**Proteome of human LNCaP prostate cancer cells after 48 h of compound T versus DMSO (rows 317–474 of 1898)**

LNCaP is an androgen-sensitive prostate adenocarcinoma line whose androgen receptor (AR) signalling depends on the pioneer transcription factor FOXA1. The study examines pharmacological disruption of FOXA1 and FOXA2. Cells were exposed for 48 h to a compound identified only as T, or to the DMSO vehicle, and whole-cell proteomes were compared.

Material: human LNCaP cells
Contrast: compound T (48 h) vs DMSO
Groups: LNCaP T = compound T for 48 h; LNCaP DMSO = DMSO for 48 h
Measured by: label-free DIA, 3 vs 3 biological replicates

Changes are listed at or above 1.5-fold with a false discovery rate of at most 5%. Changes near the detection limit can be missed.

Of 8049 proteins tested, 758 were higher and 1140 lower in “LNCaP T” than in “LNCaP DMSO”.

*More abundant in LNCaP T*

| Gene | Protein id | Protein name | Fold change | q |
| --- | --- | --- | --- | --- |
| PECR | Q9BY49 | Peroxisomal trans-2-enoyl-CoA reductase | 2.1-fold | 6e-07 |
| GHITM | Q9H3K2 | Growth hormone-inducible transmembrane protein | 2.1-fold | 9e-05 |
| EXTL3 | O43909 | Exostosin-like 3 | 2.1-fold | 0.0001 |
| AGR2 | O95994 | Anterior gradient protein 2 homolog | 2.1-fold | 3e-06 |
| CYP4V2 | Q6ZWL3 | Cytochrome P450 4V2 | 2.1-fold | 4e-06 |
| TOMM40 | O96008 | Mitochondrial import receptor subunit TOM40 homolog | 2.1-fold | 2e-06 |
| PTTG1IP | P53801 | Pituitary tumor-transforming gene 1 protein-interacting protein | 2.1-fold | 0.0001 |
| TM9SF4 | Q92544 | Transmembrane 9 superfamily member 4 | 2.1-fold | 4e-06 |
| SLC33A1 | O00400 | Acetyl-coenzyme A transporter 1 | 2.1-fold | 4e-05 |
| CDNF | Q49AH0 | Cerebral dopamine neurotrophic factor | 2.1-fold | 0.002 |
| CNPY4 | Q8N129 | Protein canopy homolog 4 | 2.1-fold | 0.002 |
| SURF4 | O15260 | Surfeit locus protein 4 | 2.1-fold | 8e-06 |
| CEMIP2 | Q9UHN6 | Cell surface hyaluronidase CEMIP2 | 2.1-fold | 5e-06 |
| ENTPD7 | Q9NQZ7 | Ectonucleoside triphosphate diphosphohydrolase 7 | 2.1-fold | 0.0003 |
| TES | Q9UGI8 | Testin | 2.1-fold | 6e-07 |
| SELENOI | Q9C0D9 | Ethanolaminephosphotransferase 1 | 2.1-fold | 0.0003 |
| SLC35B2 | Q8TB61 | Adenosine 3'-phospho 5'-phosphosulfate transporter 1 | 2.1-fold | 7e-06 |
| TICAM2 | Q86XR7 | TIR domain-containing adapter molecule 2 | 2.1-fold | 2e-05 |
| HM13 | Q8TCT9 | Signal peptide peptidase | 2-fold | 0.002 |
| TMED5 | Q9Y3A6 | Transmembrane emp24 domain-containing protein 5 | 2-fold | 0.002 |
| MOCOS | Q96EN8 | Molybdenum cofactor sulfurase | 2-fold | 5e-06 |
| PNPLA8 | Q9NP80 | Calcium-independent phospholipase A2-gamma | 2-fold | 4e-06 |
| PLEKHA6 | Q9Y2H5 | Pleckstrin homology domain-containing family A member 6 | 2-fold | 2e-06 |
| LMAN1 | P49257 | Protein ERGIC-53 | 2-fold | 6e-05 |
| DAD1 | P61803 | Dolichyl-diphosphooligosaccharide--protein glycosyltransferase subunit DAD1 | 2-fold | 0.0005 |
| LMAN2 | Q12907 | Vesicular integral-membrane protein VIP36 | 2-fold | 7e-06 |
| ERAP1 | Q9NZ08 | Endoplasmic reticulum aminopeptidase 1 | 2-fold | 6e-07 |
| PEX11B | O96011 | Peroxisomal membrane protein 11B | 2-fold | 2e-05 |
| FTH1 | P02794 | Ferritin heavy chain | 2-fold | 2e-06 |
| MCUR1 | Q96AQ8 | Mitochondrial calcium uniporter regulator 1 | 2-fold | 4e-05 |
| NKAP | Q8N5F7 | NF-kappa-B-activating protein | 2-fold | 7e-06 |
| NIPA1 | Q7RTP0 | Magnesium transporter NIPA1 | 2-fold | 0.0001 |
| KIAA2013 | Q8IYS2 | Uncharacterized protein KIAA2013 | 2-fold | 4e-06 |
| SLC30A5 | Q8TAD4 | Proton-coupled zinc antiporter SLC30A5 | 2-fold | 2e-05 |
| ERLIN2 | O94905 | Erlin-2 | 2-fold | 7e-06 |
| FUT8 | Q9BYC5 | Alpha-(1,6)-fucosyltransferase | 2-fold | 2e-05 |
| GXYLT1 | Q4G148 | Glucoside xylosyltransferase 1 | 2-fold | 1e-05 |
| TM9SF1 | O15321 | Transmembrane 9 superfamily member 1 | 2-fold | 1e-05 |
| KRT18 | P05783 | Keratin, type I cytoskeletal 18 | 2-fold | 0.0001 |
| TMEM135 | Q86UB9 | Transmembrane protein 135 | 2-fold | 0.0001 |
| SYNGR2 | O43760 | Synaptogyrin-2 | 2-fold | 7e-05 |
| FKBP11 | Q9NYL4 | Peptidyl-prolyl cis-trans isomerase FKBP11 | 2-fold | 2e-05 |
| CHCHD2 | Q9Y6H1 | Coiled-coil-helix-coiled-coil-helix domain-containing protein 2 | 1.9-fold | 7e-05 |
| TBXAS1 | P24557 | Thromboxane-A synthase | 1.9-fold | 2e-06 |
| NEBL | O76041 | Nebulette | 1.9-fold | 1e-05 |
| PEX11G | Q96HA9 | Peroxisomal membrane protein 11C | 1.9-fold | 9e-06 |
| ZDHHC13 | Q8IUH4 | Palmitoyltransferase ZDHHC13 | 1.9-fold | 2e-06 |
| TMED1 | Q13445 | Transmembrane emp24 domain-containing protein 1 | 1.9-fold | 3e-05 |
| ALDH2 | P05091 | Aldehyde dehydrogenase, mitochondrial | 1.9-fold | 8e-07 |
| SLC30A6 | Q6NXT4 | Zinc transporter 6 | 1.9-fold | 6e-06 |
| LMAN2L | Q9H0V9 | VIP36-like protein | 1.9-fold | 2e-05 |
| ZBTB20 | Q9HC78 | Zinc finger and BTB domain-containing protein 20 | 1.9-fold | 2e-05 |
| PLPP6 | Q8IY26 | Polyisoprenoid diphosphate/phosphate phosphohydrolase PLPP6 | 1.9-fold | 1e-05 |
| CLU | P10909 | Clusterin | 1.9-fold | 0.0005 |
| ALG14 | Q96F25 | UDP-N-acetylglucosamine transferase subunit ALG14 | 1.9-fold | 0.0005 |
| SERPINH1 | P50454 | Serpin H1 | 1.9-fold | 0.002 |
| ELF3 | P78545 | ETS-related transcription factor Elf-3 | 1.9-fold | 0.0002 |
| SLC25A24 | Q6NUK1 | Mitochondrial adenyl nucleotide antiporter SLC25A24 | 1.9-fold | 4e-05 |
| ABCB8 | Q9NUT2 | Mitochondrial potassium channel ATP-binding subunit | 1.9-fold | 2e-06 |
| ANKRD22 | Q5VYY1 | Ankyrin repeat domain-containing protein 22 | 1.9-fold | 5e-06 |
| RCN1 | Q15293 | Reticulocalbin-1 | 1.9-fold | 1e-06 |
| PEX11A | O75192 | Peroxisomal membrane protein 11A | 1.9-fold | 3e-06 |
| SLC25A15 | Q9Y619 | Mitochondrial ornithine transporter 1 | 1.9-fold | 9e-06 |
| GLB1L2 | Q8IW92 | Beta-galactosidase-1-like protein 2 | 1.9-fold | 1e-05 |
| SLC25A17 | O43808 | Peroxisomal membrane protein PMP34 | 1.9-fold | 6e-06 |
| PIGA | P37287 | Phosphatidylinositol N-acetylglucosaminyltransferase subunit A | 1.9-fold | 2e-05 |
| TMPPE | Q6ZT21 | Transmembrane protein with metallophosphoesterase domain | 1.9-fold | 2e-05 |
| RAPH1 | Q70E73 | Ras-associated and pleckstrin homology domains-containing protein 1 | 1.9-fold | 2e-06 |
| KDELR2 | P33947 | ER lumen protein-retaining receptor 2 | 1.9-fold | 0.003 |
| SFT2D3 | Q587I9 | Vesicle transport protein SFT2C | 1.9-fold | 7e-06 |
| SELENOH | Q8IZQ5 | Selenoprotein H | 1.9-fold | 0.008 |
| FBXL20 | Q96IG2 | F-box/LRR-repeat protein 20 | 1.9-fold | 5e-06 |
| AGTRAP | Q6RW13 | Type-1 angiotensin II receptor-associated protein | 1.9-fold | 0.004 |
| FKRP | Q9H9S5 | Ribitol 5-phosphate transferase FKRP | 1.9-fold | 0.0005 |
| GNL3 | Q9BVP2 | Guanine nucleotide-binding protein-like 3 | 1.9-fold | 1e-06 |
| CYP4F11 | Q9HBI6 | Cytochrome P450 4F11 | 1.9-fold | 2e-06 |
| SLC35B1 | P78383 | Solute carrier family 35 member B1 | 1.9-fold | 8e-05 |
| CASP4 | P49662 | Caspase-4 | 1.9-fold | 5e-05 |
| PHYH | O14832 | Phytanoyl-CoA dioxygenase, peroxisomal | 1.9-fold | 0.0002 |

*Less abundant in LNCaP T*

| Gene name | Protein id | Name | Fold change | q |
| --- | --- | --- | --- | --- |
| CD320 | Q9NPF0 | CD320 antigen | 3.7-fold | 2e-07 |
| ANTXR1 | Q9H6X2 | Anthrax toxin receptor 1 | 3.7-fold | 1e-05 |
| INCENP | Q9NQS7 | Inner centromere protein | 3.6-fold | 8e-07 |
| MTCL2 | O94964 | Microtubule cross-linking factor 2 | 3.6-fold | 2e-07 |
| CCDC106 | Q9BWC9 | Coiled-coil domain-containing protein 106 | 3.6-fold | 8e-05 |
| NCOA4 | Q13772 | Nuclear receptor coactivator 4 | 3.6-fold | 2e-05 |
| PRC1 | O43663 | Protein regulator of cytokinesis 1 | 3.6-fold | 2e-05 |
| ZBTB33 | Q86T24 | Transcriptional regulator Kaiso | 3.6-fold | 2e-06 |
| MRTFA | Q969V6 | Myocardin-related transcription factor A | 3.6-fold | 7e-06 |
| ZNF217 | O75362 | Zinc finger protein 217 | 3.6-fold | 2e-06 |
| BMPR2 | Q13873 | Bone morphogenetic protein receptor type-2 | 3.5-fold | 6e-06 |
| CDK5RAP2 | Q96SN8 | CDK5 regulatory subunit-associated protein 2 | 3.5-fold | 4e-06 |
| KDM4B | O94953 | Lysine-specific demethylase 4B | 3.5-fold | 2e-06 |
| DIAPH3 | Q9NSV4 | Protein diaphanous homolog 3 | 3.4-fold | 3e-06 |
| MKI67 | P46013 | Proliferation marker protein Ki-67 | 3.4-fold | 2e-06 |
| CCNB1 | P14635 | G2/mitotic-specific cyclin-B1 | 3.4-fold | 3e-06 |
| ZNF770 | Q6IQ21 | Zinc finger protein 770 | 3.4-fold | 3e-06 |
| CDCA2 | Q69YH5 | Cell division cycle-associated protein 2 | 3.4-fold | 6e-06 |
| CCDC138 | Q96M89 | Coiled-coil domain-containing protein 138 | 3.4-fold | 3e-06 |
| EEF2K | O00418 | Eukaryotic elongation factor 2 kinase | 3.4-fold | 6e-06 |
| ICOSLG | O75144 | ICOS ligand | 3.4-fold | 2e-05 |
| LRRC28 | Q86X40 | Leucine-rich repeat-containing protein 28 | 3.4-fold | 4e-06 |
| COX19 | Q49B96 | Cytochrome c oxidase assembly protein COX19 | 3.4-fold | 5e-05 |
| NEK4 | P51957 | Serine/threonine-protein kinase Nek4 | 3.4-fold | 4e-05 |
| HECTD1 | Q9ULT8 | E3 ubiquitin-protein ligase HECTD1 | 3.3-fold | 1e-07 |
| SCOC | Q9UIL1 | Short coiled-coil protein | 3.3-fold | 5e-07 |
| RPS6KA4 | O75676 | Ribosomal protein S6 kinase alpha-4 | 3.3-fold | 5e-05 |
| MEF2D | Q14814 | Myocyte-specific enhancer factor 2D | 3.3-fold | 1e-06 |
| UBE2B | P63146 | Ubiquitin-conjugating enzyme E2 B | 3.3-fold | 1e-06 |
| PPT1 | P50897 | Palmitoyl-protein thioesterase 1 | 3.3-fold | 2e-06 |
| SSBP3 | Q9BWW4 | Single-stranded DNA-binding protein 3 | 3.3-fold | 7e-07 |
| CDK4 | P11802 | Cyclin-dependent kinase 4 | 3.3-fold | 1e-07 |
| CADM4 | Q8NFZ8 | Cell adhesion molecule 4 | 3.3-fold | 8e-07 |
| UCK2 | Q9BZX2 | Uridine-cytidine kinase 2 | 3.2-fold | 2e-07 |
| NPRL3 | Q12980 | GATOR1 complex protein NPRL3 | 3.2-fold | 6e-07 |
| TFEB | P19484 | Transcription factor EB | 3.2-fold | 0.001 |
| SMPD1 | P17405 | Sphingomyelin phosphodiesterase | 3.2-fold | 1e-06 |
| HK2 | P52789 | Hexokinase-2 | 3.2-fold | 7e-07 |
| BCAM | P50895 | Basal cell adhesion molecule | 3.2-fold | 4e-06 |
| USP18 | Q9UMW8 | Ubl carboxyl-terminal hydrolase 18 | 3.2-fold | 9e-06 |
| ITM2B | Q9Y287 | Integral membrane protein 2B | 3.2-fold | 7e-05 |
| DAG1 | Q14118 | Dystroglycan 1 | 3.2-fold | 7e-06 |
| GTSE1 | Q9NYZ3 | G2 and S phase-expressed protein 1 | 3.2-fold | 5e-06 |
| FBXO28 | Q9NVF7 | F-box only protein 28 | 3.1-fold | 6e-07 |
| WDR76 | Q9H967 | WD repeat-containing protein 76 | 3.1-fold | 3e-06 |
| TOR3A | Q9H497 | Torsin-3A | 3.1-fold | 8e-07 |
| TMX2 | Q9Y320 | Thioredoxin-related transmembrane protein 2 | 3.1-fold | 7e-06 |
| MAB21L4 | Q08AI8 | Protein mab-21-like 4 | 3.1-fold | 7e-05 |
| MUTYH | Q9UIF7 | Adenine DNA glycosylase | 3.1-fold | 4e-06 |
| KIFC1 | Q9BW19 | Kinesin-like protein KIFC1 | 3.1-fold | 8e-06 |
| CDC45 | O75419 | Cell division control protein 45 homolog | 3.1-fold | 2e-05 |
| FNDC10 | F2Z333 | Fibronectin type III domain-containing protein 10 | 3.1-fold | 3e-06 |
| IQGAP3 | Q86VI3 | Ras GTPase-activating-like protein IQGAP3 | 3.1-fold | 1e-06 |
| PTPMT1 | Q8WUK0 | Phosphatidylglycerophosphatase and protein-tyrosine phosphatase 1 | 3.1-fold | 9e-06 |
| PLEKHH3 | Q7Z736 | Pleckstrin homology domain-containing family H member 3 | 3.1-fold | 1e-06 |
| MORF4L1 | Q9UBU8 | Mortality factor 4-like protein 1 | 3.1-fold | 7e-07 |
| KCTD5 | Q9NXV2 | BTB/POZ domain-containing protein KCTD5 | 3-fold | 1e-06 |
| TACC3 | Q9Y6A5 | Transforming acidic coiled-coil-containing protein 3 | 3-fold | 2e-06 |
| ANKRD52 | Q8NB46 | Serine/threonine-protein phosphatase 6 regulatory ankyrin repeat subunit C | 3-fold | 4e-06 |
| ZBED1 | O96006 | E3 SUMO-protein ligase ZBED1 | 3-fold | 2e-05 |
| ZFP36L2 | P47974 | mRNA decay activator protein ZFP36L2 | 3-fold | 7e-06 |
| CCND3 | P30281 | G1/S-specific cyclin-D3 | 3-fold | 9e-06 |
| COQ8B | Q96D53 | Atypical kinase COQ8B, mitochondrial | 3-fold | 2e-06 |
| CDCA8 | Q53HL2 | Borealin | 3-fold | 4e-06 |
| ZER1 | Q7Z7L7 | Protein zer-1 homolog | 3-fold | 1e-05 |
| SKI | P12755 | Ski oncogene | 3-fold | 7e-06 |
| POLE3 | Q9NRF9 | DNA polymerase epsilon subunit 3 | 3-fold | 0.0001 |
| HERC3 | Q15034 | Probable E3 ubiquitin-protein ligase HERC3 | 3-fold | 1e-05 |
| ZNF106 | Q9H2Y7 | Zinc finger protein 106 | 3-fold | 0.0001 |
| COA6 | Q5JTJ3 | Cytochrome c oxidase assembly factor 6 homolog | 2.9-fold | 6e-06 |
| KLHDC3 | Q9BQ90 | Kelch domain-containing protein 3 | 2.9-fold | 8e-07 |
| ZNF561 | Q8N587 | Zinc finger protein 561 | 2.9-fold | 0.0002 |
| KDM5B | Q9UGL1 | Lysine-specific demethylase 5B | 2.9-fold | 6e-07 |
| KLF16 | Q9BXK1 | Krueppel-like factor 16 | 2.9-fold | 0.0003 |
| POLE4 | Q9NR33 | DNA polymerase epsilon subunit 4 | 2.9-fold | 8e-06 |
| PTPRF | P10586 | Receptor-type tyrosine-protein phosphatase F | 2.9-fold | 9e-07 |
| HOXB13 | Q92826 | Homeobox protein Hox-B13 | 2.9-fold | 4e-07 |
| PCNA | P12004 | Proliferating cell nuclear antigen | 2.9-fold | 8e-07 |
| CCNB2 | O95067 | G2/mitotic-specific cyclin-B2 | 2.9-fold | 0.0001 |